Slc25a15 (Mitochondrial ornithine transporter 1) in Rattus norvegicus [A0A0G2K309]

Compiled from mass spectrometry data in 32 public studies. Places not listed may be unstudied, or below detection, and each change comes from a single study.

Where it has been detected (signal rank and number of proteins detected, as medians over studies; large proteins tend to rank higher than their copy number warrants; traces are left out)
- kidney tubules [#650 of 5900 (1 study)]
- primary hepatocytes [#450 of 2200 (1 study)]
- liver [#640 of 3000 (14 studies, middle half 600 to 700)]
- glomerulus [#920 of 6200 (1 study)]
- kidney [#1400 of 4000 (6 studies, 1000 to 3000)]
- heart [#2200 of 4600 (5 studies, 1700 to 2700)]
- INS-1E cells [#3600 of 10000 (1 study)]
- heart left ventricle [#2200 of 3400 (3 studies, 1700 to 2300)]
- spinal cord [#3600 of 5500 (2 studies, 3400 to 3900)]
- left ventricle [#3600 of 5400 (1 study)]
- frontal cortex [#4400 of 6700 (1 study)]

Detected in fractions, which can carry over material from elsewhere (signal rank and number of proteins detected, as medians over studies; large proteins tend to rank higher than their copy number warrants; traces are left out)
- liver, microsomes [#770 of 5400 (1 study)]
- INS-1E cells, membranes [#1700 of 9300 (1 study)]

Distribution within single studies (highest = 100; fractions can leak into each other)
- liver 100, kidney 35
- fractions of INS-1E cells: membranes 100, whole 38, nucleus 32

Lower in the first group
- membrane-enriched fraction of rat L6 myoblast cell line differentiated into myotubes | 7-day myotubes vs undifferentiated myoblasts | 1.4× (n=3)

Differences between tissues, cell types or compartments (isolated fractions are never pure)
- Rattus norvegicus | brain vs liver | quantified only in liver (n=3)
- Rattus norvegicus INS-1E cells | membrane fraction vs total lysate | 2.2× higher (n=3)
- Rattus norvegicus | kidney vs liver | 1.9× lower (n=3)
- Rattus norvegicus | tubules vs glomeruli, after ex vivo perifusion | 2× higher (n=3)
- Rattus norvegicus | liver vs brain | 11× higher (n=8, technical repeats)
- Rattus norvegicus | testis vs liver, both fresh frozen | quantified only in liver frozen (n=4)